**PP_2794, Oxidoreductase, short chain dehydrogenase/reductase family, Pseudomonas putida [Q88J55]**

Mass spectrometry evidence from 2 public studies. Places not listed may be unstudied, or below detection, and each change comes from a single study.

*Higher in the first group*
CRISPRi of PP_0812, PP_0815 vs control strain — Pseudomonas putida KT2440 isoprenol-producing CRISPRi strains — 4.4× (n=3)
CRISPRi of PP_0813, PP_0815, PP_1317 vs control strain — Pseudomonas putida KT2440 isoprenol-producing CRISPRi strains — 4.8× (n=3)
CRISPRi PP_0368+PP_0437 vs control strain — Pseudomonas putida KT2440 CRISPRi strains engineered for isoprenol production — 2.7× (n=3)
CRISPRi PP_0368+PP_0528+PP_0812 vs control strain — Pseudomonas putida KT2440 CRISPRi strains engineered for isoprenol production — 2.8× (n=3)
CRISPRi PP_0368+PP_0751+PP_0812+PP_0815 vs control strain — Pseudomonas putida KT2440 CRISPRi strains engineered for isoprenol production — 5.5× (n=3)
CRISPRi PP_0368+PP_0751+PP_0812 vs control strain — Pseudomonas putida KT2440 CRISPRi strains engineered for isoprenol production — 3.2× (n=3); this study has 14 more such comparisons

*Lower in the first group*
0.5 uM PQQ vs DMSO, start-phase culture — Pseudomonas putida KT2440 cells — 3.5× (n=4)
50 uM PQQ vs DMSO, start-phase culture — Pseudomonas putida KT2440 cells — 3.2× (n=4)